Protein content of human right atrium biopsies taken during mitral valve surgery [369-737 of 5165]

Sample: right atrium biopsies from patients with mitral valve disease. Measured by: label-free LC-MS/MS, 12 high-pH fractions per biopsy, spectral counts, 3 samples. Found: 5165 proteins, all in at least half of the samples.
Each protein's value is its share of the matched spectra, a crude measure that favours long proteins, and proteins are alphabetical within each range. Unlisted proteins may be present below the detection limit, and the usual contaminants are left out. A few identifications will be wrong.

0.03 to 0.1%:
* AARS1
* AASS
* ABAT
* ABCA8
* ABLIM1
* ACADS
* ACADSB
* ACOT13
* ADD1
* ADH5
* ADPRHL1
* AFM
* AHCY
* AHSG
* AIMP1
* AK4
* AKR1A1
* AKR1B1
* AKR1C1
* ALDH1A1
* ALDH4A1
* ALDH5A1
* ANK2
* ANKRD1
* ANXA4
* ANXA7
* AP2B1
* APOA2
* APOE
* APOH
* APOOL
* ARCN1
* ARHGAP1
* ARHGDIA
* ASAH1
* ATAD1
* ATAD3A
* ATIC
* ATP1A3
* ATP2B4
* ATP5ME
* ATP5PF
* AZGP1
* BCAP31
* BCKDHA
* BMP10
* C5
* C6
* C7
* CA1
* CACNA2D1
* CALU
* CAMK2D
* CAND1
* CAP2
* CAT
* CAVIN4
* CBR1
* CCDC141
* CCT4
* CCT6A
* CCT7
* CDC37
* CDH13
* CFL2
* CISD1
* CLIC4
* CLIP1
* CLU
* CNDP2
* COPA
* COQ9
* COX17
* COX5A
* COX5B
* CPNE3
* CPT1B
* CRAT
* CRYM
* CRYZ
* CSRP1
* CTSB
* CTSD
* CTTN
* CYB5R1
* DAG1
* DCN
* DCTN2
* DDX1
* DDX17
* DGLUCY
* DHX9
* DLAT
* DNM2
* DPYSL3
* DST
* DSTN
* DTNA
* DYNC1LI1
* EEF1A1
* EEF1D
* EHD1
* EIF4G1
* EIF5A
* ESD
* FAM162A
* FBLN1
* FERMT2
* FILIP1
* FKBP3
* FN1
* FYCO1
* GANAB
* GDI1
* GRHPR
* GSR
* GSTK1
* GSTM3
* GSTO1
* GSTP1
* GSTT1
* GYG1
* GYS1
* H1-0
* H4C1
* HAGH
* HBD
* HDLBP
* HIBADH
* HIBCH
* HINT1
* HNRNPA1
* HNRNPA3
* HNRNPD
* HNRNPM
* HP1BP3
* HRG
* HSD17B10
* HSD17B4
* HSPA2
* HSPB7
* HYOU1
* IDH1
* IGHG2
* IGHG4
* IGLC3
* ILF3
* ILK
* IMPA1
* ITGB1
* ITIH1
* IVD
* JPH2
* JUP
* KANK2
* KGD4
* LAMA2
* LAMB2
* LAMC1
* LAP3
* LASP1
* LDHD
* LETM1
* LGALS1
* LIMS1
* LMO7
* LRP1
* LRPAP1
* LRRC47
* LTA4H
* MACF1
* MAOA
* MAP1A
* MATR3
* ME1
* MFN2
* MVP
* MYBPHL
* MYL6
* MYO18A
* MYOZ2
* MYPN
* NCAM1
* NDUFA13
* NDUFA6
* NDUFA8
* NDUFA9
* NDUFB7
* NDUFB9
* NDUFS5
* NDUFS7
* NDUFS8
* NEXN
* NFS1
* NME2
* NPM1
* NPPA
* NSFL1C
* NUCB1
* NUMA1
* OCIAD1
* OPLAH
* ORM1
* PA2G4
* PACSIN3
* PALLD
* PALM2AKAP2
* PCBP1
* PCMT1
* PDHX
* PDIA4
* PDIA6
* PDLIM3
* PFN1
* PITRM1
* PLS3
* PNPT1
* PPA2
* PPIB
* PPIF
* PPP1R12A
* PPP1R12C
* PRDX5
* PRKACA
* PRKAR2A
* PRKCSH
* PRPH
* PSAP
* PSMA1
* PSMA6
* PSMA7
* PSMC1
* PSMC2
* PSMC3
* PSMC4
* PSMC5
* PSMC6
* PSMD1
* PSMD2
* RAB1A
* RABGAP1L
* RDX
* RHOA
* RPL14
* RPL3
* RPL6
* RPL7A
* RPN1
* RPS12
* RPS3A
* RRBP1
* RTCB
* S100A1
* S100A10
* SAMHD1
* SAMM50
* SEC31A
* SELENBP1
* SEPTIN11
* SEPTIN2
* SERPINA3
* SERPING1
* SND1
* SNTA1
* SOD1
* SOD2
* SPHKAP
* ST13
* SVIL
* TAGLN2
* TALDO1
* TCP1
* TFAM
* TJP1
* TKT
* TMSB4X
* TNNI1
* TOMM70
* TPM4
* TPR
* TRAP1
* TRDN
* TRIM28
* UACA
* UCHL1
* UQCRB
* UQCRFS1
* USO1
* USP14
* VTN
* WARS1
* YWHAB
* YWHAG
* YWHAQ

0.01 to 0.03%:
* AAMDC
* ACAD9
* ACLY
* ACTR1A
* ACTR3
* ADSS1
* AMBP
* AMT
* ASPH
* ATP5MG
* AUH
* BAG3
* BCAT2
* C8A
* CKAP5
* CSDE1
* DCXR
* DDX39B
* EEF1G
* EFEMP1
* EIF4A1
* F13A1
* FABP4
* FBLN5
* GCDH
* GFM1
* GLO1
* GLOD4
* GNAI2
* GSTM2
* H2BC5
* HNRNPC
* ITGA7
* KARS1
* LMOD2
* MAPRE1
* MRPS5
* NAMPT
* NDUFA5
* NDUFAB1
* NDUFS6
* OBSL1
* OLA1
* PAFAH1B1
* PALMD
* PANK4
* PHPT1
* POSTN
* PSMB1
* PSMD11
* PSME1
* PTGFRN
* QARS1
* QDPR
* RDH13
* ROCK2
* RPL10A
* RPL13
* RPL13A
* RPL19
* RPL28
* SBDS
* SCP2
* SIRT5
* SLK
* SYNCRIP
* SYNPO2L
* TBCA
* TIMM44
* TNXB
* TPP2
* TPT1
* TRIM55
* TXLNB
* USP5